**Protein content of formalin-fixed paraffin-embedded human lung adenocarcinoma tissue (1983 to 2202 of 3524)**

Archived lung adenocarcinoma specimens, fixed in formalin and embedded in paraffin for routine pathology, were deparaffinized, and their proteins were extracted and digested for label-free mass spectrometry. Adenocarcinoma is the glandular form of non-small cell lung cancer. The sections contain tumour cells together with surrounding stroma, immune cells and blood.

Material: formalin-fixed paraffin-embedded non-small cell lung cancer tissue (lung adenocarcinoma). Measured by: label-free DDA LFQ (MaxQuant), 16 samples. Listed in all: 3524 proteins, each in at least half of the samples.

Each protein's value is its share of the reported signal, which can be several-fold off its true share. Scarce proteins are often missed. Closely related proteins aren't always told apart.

Double-strand break repair protein MRE11 (MRE11) [P49959]: 33 ppm; Monoglyceride lipase (MGLL) [Q99685]: 33 ppm; Cytoskeleton-associated protein 5 (CKAP5) [Q14008]: 33 ppm; Palmitoyl-protein thioesterase ABHD10, mitochondrial (ABHD10) [Q9NUJ1]: 33 ppm; Cingulin (CGN) [Q9P2M7]: 33 ppm, found in 15 of 16; Complement component C8 alpha chain (C8A) [P07357]: 33 ppm; WASH complex subunit 5 (WASHC5) [Q12768]: 33 ppm; V-type proton ATPase subunit G 1 (ATP6V1G1) [O75348]: 33 ppm, found in 13 of 16; Cadherin-13 (CDH13) [P55290]: 33 ppm; Signal transducer and activator of transcription 5B (STAT5B) [P51692]: 33 ppm; Aspartate--tRNA ligase, mitochondrial (DARS2) [Q6PI48]: 33 ppm; Tax1-binding protein 3 (TAX1BP3) [O14907]: 33 ppm; Ketosamine-3-kinase (FN3KRP) [Q9HA64]: 33 ppm; U6 snRNA-associated Sm-like protein LSm3 (LSM3) [P62310]: 33 ppm; Cytoplasmic dynein 2 heavy chain 1 (DYNC2H1) [Q8NCM8]: 33 ppm, found in 12 of 16; Translocation protein SEC63 homolog (SEC63) [Q9UGP8]: 33 ppm; Ankycorbin (RAI14) [Q9P0K7]: 33 ppm; ADP/ATP translocase 1 (SLC25A4) [P12235]: 33 ppm; Integrin alpha-2 (ITGA2) [P17301]: 33 ppm; Fatty acid-binding protein, adipocyte (FABP4) [P15090]: 33 ppm, found in 14 of 16; Small COPII coat GTPase SAR1B (SAR1B) [Q9Y6B6]: 33 ppm; High affinity immunoglobulin epsilon receptor subunit gamma (FCER1G) [P30273]: 33 ppm, found in 13 of 16; Metastasis-associated protein MTA2 (MTA2) [O94776]: 32 ppm; Protein lin-7 homolog C (LIN7C) [Q9NUP9]: 32 ppm; Developmentally-regulated GTP-binding protein 1 (DRG1) [Q9Y295]: 32 ppm, found in 15 of 16.
Retinol dehydrogenase 14 (RDH14) [Q9HBH5]: 32 ppm, found in 15 of 16; Protein dpy-30 homolog (DPY30) [Q9C005]: 32 ppm; NADH dehydrogenase [ubiquinone] flavoprotein 2, mitochondrial (NDUFV2) [P19404]: 32 ppm; Protein phosphatase 1F (PPM1F) [P49593]: 32 ppm; Ubiquitin carboxyl-terminal hydrolase 39 (USP39) [Q53GS9]: 32 ppm, found in 15 of 16; Transmembrane protein 33 (TMEM33) [P57088]: 32 ppm; Kallistatin (SERPINA4) [P29622]: 32 ppm, found in 15 of 16; Cytochrome b-c1 complex subunit 6, mitochondrial (UQCRH) [P07919]: 32 ppm, found in 15 of 16; Oxygen-dependent coproporphyrinogen-III oxidase, mitochondrial (CPOX) [P36551]: 32 ppm; Ubiquitin recognition factor in ER-associated degradation protein 1 (UFD1) [Q92890]: 32 ppm; U4/U6 small nuclear ribonucleoprotein Prp31 (PRPF31) [Q8WWY3]: 32 ppm, found in 15 of 16; Lactadherin (MFGE8) [Q08431]: 32 ppm, found in 13 of 16; Ubiquitin-conjugating enzyme E2 K (UBE2K) [P61086]: 32 ppm, found in 15 of 16; Phosphoribosyl pyrophosphate synthase-associated protein 2 (PRPSAP2) [O60256]: 32 ppm; Corticosteroid-binding globulin (SERPINA6) [P08185]: 32 ppm; Matrix metalloproteinase-9 (MMP9) [P14780]: 32 ppm; AP-2 complex subunit sigma (AP2S1) [P53680]: 32 ppm; Phospholysine phosphohistidine inorganic pyrophosphate phosphatase (LHPP) [Q9H008]: 32 ppm; Multifunctional procollagen lysine hydroxylase and glycosyltransferase LH3 (PLOD3) [O60568]: 31 ppm; TATA-binding protein-associated factor 2N (TAF15) [Q92804]: 31 ppm, found in 15 of 16; Complement component C6 (C6) [P13671]: 31 ppm, found in 14 of 16; Transmembrane 9 superfamily member 3 (TM9SF3) [Q9HD45]: 31 ppm; Deoxyribose-phosphate aldolase (DERA) [Q9Y315]: 31 ppm, found in 15 of 16; Immunoglobulin heavy variable 5-51 (IGHV5-51) [A0A0C4DH38]: 31 ppm, found in 13 of 16; Glutathione S-transferase LANCL1 (LANCL1) [O43813]: 31 ppm.
Dolichyl-diphosphooligosaccharide--protein glycosyltransferase subunit MAGT1 (MAGT1) [Q9H0U3]: 31 ppm, found in 15 of 16; Cytochrome b-c1 complex subunit 8 (UQCRQ) [O14949]: 31 ppm, found in 15 of 16; Metalloproteinase inhibitor 1 (TIMP1) [P01033]: 31 ppm, found in 10 of 16; Carboxypeptidase D (CPD) [O75976]: 31 ppm, found in 14 of 16; von Willebrand factor A domain-containing protein 5A (VWA5A) [O00534]: 31 ppm; Stromal interaction molecule 1 (STIM1) [Q13586]: 31 ppm; Ethylmalonyl-CoA decarboxylase (ECHDC1) [Q9NTX5]: 31 ppm; Peflin (PEF1) [Q9UBV8]: 31 ppm, found in 15 of 16; Alpha-ketoglutarate dehydrogenase component 4 (KGD4) [P82909]: 31 ppm, found in 15 of 16; Serum amyloid A-4 protein (SAA4) [P35542]: 31 ppm, found in 14 of 16; Epidermal growth factor receptor kinase substrate 8-like protein 2 (EPS8L2) [Q9H6S3]: 31 ppm; Insulin-like growth factor 2 mRNA-binding protein 3 (IGF2BP3) [O00425]: 31 ppm, found in 15 of 16; U6 snRNA-associated Sm-like protein LSm4 (LSM4) [Q9Y4Z0]: 31 ppm; Retinoic acid-induced protein 3 (GPRC5A) [Q8NFJ5]: 31 ppm; Inactive tyrosine-protein kinase 7 (PTK7) [Q13308]: 31 ppm; Guanine nucleotide-binding protein G(i) subunit alpha-3 (GNAI3) [P08754]: 31 ppm; COP9 signalosome complex subunit 5 (COPS5) [Q92905]: 31 ppm; Density-regulated protein (DENR) [O43583]: 31 ppm; Protein FAM98B (FAM98B) [Q52LJ0]: 31 ppm; Spermidine synthase (SRM) [P19623]: 31 ppm, found in 15 of 16; Latent-transforming growth factor beta-binding protein 1 (LTBP1) [Q14766]: 31 ppm, found in 15 of 16; Guanine nucleotide-binding protein subunit alpha-11 (GNA11) [P29992]: 31 ppm; Tyrosine-protein kinase SYK (SYK) [P43405]: 31 ppm; Protein HTATIP2 (HTATIP2) [Q9BUP3]: 31 ppm; Myeloid-associated differentiation marker (MYADM) [Q96S97]: 31 ppm.
Brefeldin A-inhibited guanine nucleotide-exchange protein 2 (ARFGEF2) [Q9Y6D5]: 31 ppm, found in 11 of 16; DNA repair protein RAD50 (RAD50) [Q92878]: 31 ppm; Dynactin subunit 3 (DCTN3) [O75935]: 31 ppm; Serine/threonine-protein kinase 24 (STK24) [Q9Y6E0]: 31 ppm; Keratin, type II cytoskeletal 6A (KRT6A) [P02538]: 30 ppm, found in 15 of 16; Charged multivesicular body protein 2a (CHMP2A) [O43633]: 30 ppm, found in 15 of 16; Melanoma-associated antigen D2 (MAGED2) [Q9UNF1]: 30 ppm, found in 14 of 16; Protein unc-45 homolog A (UNC45A) [Q9H3U1]: 30 ppm; Sorbin and SH3 domain-containing protein 2 (SORBS2) [O94875]: 30 ppm; Rabankyrin-5 (ANKFY1) [Q9P2R3]: 30 ppm; Splicing factor 3B subunit 4 (SF3B4) [Q15427]: 30 ppm, found in 13 of 16; Ras-related protein Rab-35 (RAB35) [Q15286]: 30 ppm; Ubiquitin-like modifier-activating enzyme 7 (UBA7) [P41226]: 30 ppm; Propionyl-CoA carboxylase beta chain, mitochondrial (PCCB) [P05166]: 30 ppm; BAG family molecular chaperone regulator 3 (BAG3) [O95817]: 30 ppm; Arylsulfatase A (ARSA) [P15289]: 30 ppm; U6 snRNA-associated Sm-like protein LSm2 (LSM2) [Q9Y333]: 30 ppm; Splicing factor 3A subunit 2 (SF3A2) [Q15428]: 30 ppm; Pro-interleukin-16 (IL16) [Q14005]: 30 ppm; tRNA N6-adenosine threonylcarbamoyltransferase (OSGEP) [Q9NPF4]: 30 ppm, found in 15 of 16; DNA replication licensing factor MCM6 (MCM6) [Q14566]: 30 ppm, found in 14 of 16; Integrin beta-6 (ITGB6) [P18564]: 30 ppm; Phosphatidylinositol 5-phosphate 4-kinase type-2 gamma (PIP4K2C) [Q8TBX8]: 30 ppm; GDP-fucose protein O-fucosyltransferase 1 (POFUT1) [Q9H488]: 30 ppm, found in 15 of 16; OCIA domain-containing protein 1 (OCIAD1) [Q9NX40]: 30 ppm.
Microfibrillar-associated protein 2 (MFAP2) [P55001]: 30 ppm, found in 9 of 16; Tetranectin (CLEC3B) [P05452]: 30 ppm, found in 15 of 16; Serine/threonine-protein phosphatase 2A 56 kDa regulatory subunit delta isoform (PPP2R5D) [Q14738]: 30 ppm; U6 snRNA-associated Sm-like protein LSm6 (LSM6) [P62312]: 30 ppm, found in 14 of 16; Histone-binding protein RBBP7 (RBBP7) [Q16576]: 30 ppm; Huntingtin-interacting protein 1 (HIP1) [O00291]: 30 ppm, found in 15 of 16; Sickle tail protein homolog (KIAA1217) [Q5T5P2]: 30 ppm, found in 15 of 16; Beta-centractin (ACTR1B) [P42025]: 30 ppm; Epidermal growth factor receptor substrate 15 (EPS15) [P42566]: 30 ppm; Bifunctional 3'-phosphoadenosine 5'-phosphosulfate synthase 1 (PAPSS1) [O43252]: 30 ppm; V-type proton ATPase subunit D (ATP6V1D) [Q9Y5K8]: 30 ppm; Serine beta-lactamase-like protein LACTB, mitochondrial (LACTB) [P83111]: 29 ppm; Transcriptional regulator protein Pur-beta (PURB) [Q96QR8]: 29 ppm, found in 15 of 16; Protein scribble homolog (SCRIB) [Q14160]: 29 ppm; Stromal cell-derived factor 2-like protein 1 (SDF2L1) [Q9HCN8]: 29 ppm, found in 15 of 16; Translocating chain-associated membrane protein 1 (TRAM1) [Q15629]: 29 ppm; 28S rRNA (cytosine(4447)-C(5))-methyltransferase (NOP2) [P46087]: 29 ppm, found in 13 of 16; Serine/threonine-protein phosphatase 5 (PPP5C) [P53041]: 29 ppm, found in 15 of 16; Adenosine deaminase (ADA) [P00813]: 29 ppm, found in 15 of 16; Protein transport protein Sec24A (SEC24A) [O95486]: 29 ppm, found in 15 of 16; Galectin-10 (CLC) [Q05315]: 29 ppm, found in 15 of 16; Sorting nexin-9 (SNX9) [Q9Y5X1]: 29 ppm, found in 15 of 16; Vacuolar protein-sorting-associated protein 25 (VPS25) [Q9BRG1]: 29 ppm; Isochorismatase domain-containing protein 1 (ISOC1) [Q96CN7]: 29 ppm; ATP-dependent RNA helicase DDX18 (DDX18) [Q9NVP1]: 29 ppm.
WD repeat and FYVE domain-containing protein 1 (WDFY1) [Q8IWB7]: 29 ppm; Collagen alpha-1(XV) chain (COL15A1) [P39059]: 29 ppm, found in 15 of 16; Quinone oxidoreductase PIG3 (TP53I3) [Q53FA7]: 29 ppm; Bifunctional coenzyme A synthase (COASY) [Q13057]: 29 ppm; Transmembrane 9 superfamily member 4 (TM9SF4) [Q92544]: 29 ppm, found in 15 of 16; NADPH:adrenodoxin oxidoreductase, mitochondrial (FDXR) [P22570]: 29 ppm; Sialate O-acetylesterase (SIAE) [Q9HAT2]: 29 ppm, found in 15 of 16; Ladinin-1 (LAD1) [O00515]: 29 ppm, found in 14 of 16; Caspase-8 (CASP8) [Q14790]: 29 ppm, found in 13 of 16; Tumor susceptibility gene 101 protein (TSG101) [Q99816]: 29 ppm; Microtubule-associated protein 1B (MAP1B) [P46821]: 29 ppm, found in 14 of 16; ADP-ribosylation factor-like protein 3 (ARL3) [P36405]: 29 ppm, found in 15 of 16; Gasdermin-D (GSDMD) [P57764]: 29 ppm; Ras-related protein Rab-25 (RAB25) [P57735]: 29 ppm; Muscleblind-like protein 1 (MBNL1/MBNL2) [Q9NR56]: 29 ppm, found in 15 of 16; U6 snRNA-associated Sm-like protein LSm5 (LSM5) [Q9Y4Y9]: 29 ppm, found in 14 of 16; ATP synthase subunit epsilon-like protein, mitochondrial (ATP5F1EP2/ATP5F1E) [Q5VTU8]: 28 ppm, found in 10 of 16; Prolyl 4-hydroxylase subunit alpha-2 (P4HA2) [O15460]: 28 ppm, found in 14 of 16; Desmocollin-2 (DSC2) [Q02487]: 28 ppm, found in 13 of 16; N-acetylmuramoyl-L-alanine amidase (PGLYRP2) [Q96PD5]: 28 ppm; Plasma membrane ascorbate-dependent reductase CYBRD1 (CYBRD1) [Q53TN4]: 28 ppm, found in 15 of 16; Exportin-T (XPOT) [O43592]: 28 ppm; Complement C1q subcomponent subunit A (C1QA) [P02745]: 28 ppm, found in 14 of 16; Exocyst complex component 4 (EXOC4) [Q96A65]: 28 ppm; Ribonucleoprotein PTB-binding 1 (RAVER1) [Q8IY67]: 28 ppm, found in 15 of 16.
Mitochondrial-processing peptidase subunit beta (PMPCB) [O75439]: 28 ppm; Chitinase domain-containing protein 1 (CHID1) [Q9BWS9]: 28 ppm; C-type mannose receptor 2 (MRC2) [Q9UBG0]: 28 ppm; 5'-AMP-activated protein kinase subunit gamma-1 (PRKAG1) [P54619]: 28 ppm; Double-stranded RNA-binding protein Staufen homolog 1 (STAU1) [O95793]: 28 ppm; Tyrosine-protein phosphatase non-receptor type 11 (PTPN11) [Q06124]: 28 ppm; N-alpha-acetyltransferase 15, NatA auxiliary subunit (NAA15) [Q9BXJ9]: 28 ppm; Interferon-induced 35 kDa protein (IFI35) [P80217]: 28 ppm; ATP-dependent Clp protease proteolytic subunit, mitochondrial (CLPP) [Q16740]: 28 ppm, found in 15 of 16; Chloride intracellular channel protein 5 (CLIC5) [Q9NZA1]: 28 ppm, found in 13 of 16; Golgin subfamily A member 2 (GOLGA2) [Q08379]: 28 ppm; Cleavage stimulation factor subunit 2 (CSTF2) [P33240]: 28 ppm; Peroxisomal acyl-coenzyme A oxidase 1 (ACOX1) [Q15067]: 27 ppm; Golgi integral membrane protein 4 (GOLIM4) [O00461]: 27 ppm, found in 15 of 16; Transmembrane 9 superfamily member 2 (TM9SF2) [Q99805]: 27 ppm; Glutamate--cysteine ligase regulatory subunit (GCLM) [P48507]: 27 ppm; Complement component C8 beta chain (C8B) [P07358]: 27 ppm, found in 15 of 16; Small ubiquitin-related modifier 1 (SUMO1) [P63165]: 27 ppm, found in 15 of 16; Uridine 5'-monophosphate synthase (UMPS) [P11172]: 27 ppm; 5-oxoprolinase (OPLAH) [O14841]: 27 ppm; Anamorsin (CIAPIN1) [Q6FI81]: 27 ppm, found in 15 of 16; Superkiller complex protein 8 (SKIC8) [Q9GZS3]: 27 ppm; Procollagen C-endopeptidase enhancer 1 (PCOLCE) [Q15113]: 27 ppm, found in 14 of 16; N(4)-(beta-N-acetylglucosaminyl)-L-asparaginase (AGA) [P20933]: 27 ppm, found in 13 of 16; Signal peptidase complex catalytic subunit SEC11A (SEC11A) [P67812]: 27 ppm.
Probable rRNA-processing protein EBP2 (EBNA1BP2) [Q99848]: 27 ppm, found in 14 of 16; Heat shock factor-binding protein 1 (HSBP1) [O75506]: 27 ppm, found in 15 of 16; ADP-ribosylation factor GTPase-activating protein 2 (ARFGAP2) [Q8N6H7]: 27 ppm; PHD finger-like domain-containing protein 5A (PHF5A) [Q7RTV0]: 27 ppm; BAG family molecular chaperone regulator 2 (BAG2) [O95816]: 27 ppm, found in 15 of 16; Serum paraoxonase/arylesterase 1 (PON1) [P27169]: 27 ppm, found in 13 of 16; Leukocyte surface antigen CD47 (CD47) [Q08722]: 27 ppm, found in 11 of 16; Electrogenic aspartate/glutamate antiporter SLC25A12, mitochondrial (SLC25A12) [O75746]: 27 ppm; Complement C4-A (C4A) [P0C0L4]: 27 ppm, found in 14 of 16; Ribose-phosphate pyrophosphokinase 2 (PRPS2) [P11908]: 27 ppm; Cytochrome c oxidase subunit 6A1, mitochondrial (COX6A1) [P12074]: 27 ppm, found in 9 of 16; Protein transport protein Sec16A (SEC16A) [O15027]: 27 ppm; Lambda-crystallin homolog (CRYL1) [Q9Y2S2]: 27 ppm; Deaminated glutathione amidase (NIT1) [Q86X76]: 27 ppm; Ragulator complex protein LAMTOR3 (LAMTOR3) [Q9UHA4]: 27 ppm; Fibromodulin (FMOD) [Q06828]: 27 ppm, found in 14 of 16; RNA cytidine acetyltransferase (NAT10) [Q9H0A0]: 27 ppm; Carboxypeptidase M (CPM) [P14384]: 27 ppm, found in 14 of 16; Oxaloacetate tautomerase FAHD1, mitochondrial (FAHD1) [Q6P587]: 27 ppm; Beta-enolase (ENO3) [P13929]: 27 ppm, found in 9 of 16; Replication protein A 14 kDa subunit (RPA3) [P35244]: 27 ppm, found in 15 of 16; Calcineurin subunit B type 1 (PPP3R1) [P63098]: 27 ppm, found in 15 of 16; Afadin (AFDN) [P55196]: 27 ppm; Prostaglandin E synthase 2 (PTGES2) [Q9H7Z7]: 27 ppm, found in 15 of 16; Mitochondrial disaggregase (CLPB) [Q9H078]: 27 ppm, found in 14 of 16.
Hepatoma-derived growth factor-related protein 3 (HDGFL3) [Q9Y3E1]: 27 ppm, found in 14 of 16; Hexokinase-2 (HK2) [P52789]: 27 ppm, found in 14 of 16; U5 small nuclear ribonucleoprotein 40 kDa protein (SNRNP40) [Q96DI7]: 27 ppm; Putative peptidyl-tRNA hydrolase PTRHD1 (PTRHD1) [Q6GMV3]: 27 ppm, found in 15 of 16; Long-chain fatty acid transport protein 3 (SLC27A3) [Q5K4L6]: 26 ppm; PC4 and SFRS1-interacting protein (PSIP1) [O75475]: 26 ppm; Proteasome inhibitor PI31 subunit (PSMF1) [Q92530]: 26 ppm; Sister chromatid cohesion protein PDS5 homolog B (PDS5B) [Q9NTI5]: 26 ppm; NEDD8-activating enzyme E1 catalytic subunit (UBA3) [Q8TBC4]: 26 ppm; Pseudouridine-5'-phosphatase (PUDP) [Q08623]: 26 ppm; Pre-mRNA-processing factor 40 homolog A (PRPF40A) [O75400]: 26 ppm, found in 15 of 16; Porphobilinogen deaminase (HMBS) [P08397]: 26 ppm; Peptidyl-prolyl cis-trans isomerase NIMA-interacting 1 (PIN1) [Q13526]: 26 ppm; Mitochondrial import inner membrane translocase subunit Tim13 (TIMM13) [Q9Y5L4]: 26 ppm, found in 15 of 16; Nuclear pore complex protein Nup98-Nup96 (NUP98) [P52948]: 26 ppm, found in 14 of 16; Mitochondrial 10-formyltetrahydrofolate dehydrogenase (ALDH1L2) [Q3SY69]: 26 ppm, found in 15 of 16; 2-oxoisovalerate dehydrogenase subunit alpha, mitochondrial (BCKDHA) [P12694]: 26 ppm; Nucleolar complex protein 2 homolog (NOC2L) [Q9Y3T9]: 26 ppm, found in 11 of 16; Non-secretory ribonuclease (RNASE2) [P10153]: 26 ppm, found in 15 of 16; Protein mono-ADP-ribosyltransferase PARP9 (PARP9) [Q8IXQ6]: 26 ppm.